TCDM_04237 Uncharacterized protein in Trypanosoma cruzi

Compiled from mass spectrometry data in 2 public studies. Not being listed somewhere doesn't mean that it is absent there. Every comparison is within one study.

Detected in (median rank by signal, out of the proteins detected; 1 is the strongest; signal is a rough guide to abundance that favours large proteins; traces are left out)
• cultured cells (Trypanosoma cruzi with Rattus norvegicus): #1600 of 3100 (1 study)
• cultured cells: #1900 of 3500 (2 studies, 1600 to 2200)

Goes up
• Trypanosoma cruzi Sylvio X10 metacyclic trypomastigotes purified from culture vs Trypanosoma cruzi Sylvio X10 epimastigotes from axenic culture; metacyclic trypomastigotes vs epimastigotes: 3.3x (n=4)
• Trypanosoma cruzi Sylvio X10 amastigotes purified from infected H9-C2 cardiomyocyte cultures vs Trypanosoma cruzi Sylvio X10 epimastigotes from axenic culture; amastigotes vs epimastigotes: 7.5x (n=4)
• Trypanosoma cruzi Sylvio X10 cell culture-derived trypomastigotes from infected H9-C2 cardiomyocyte cultures vs Trypanosoma cruzi Sylvio X10 epimastigotes from axenic culture; cell-derived trypomastigotes vs epimastigotes: 6.6x (n=4)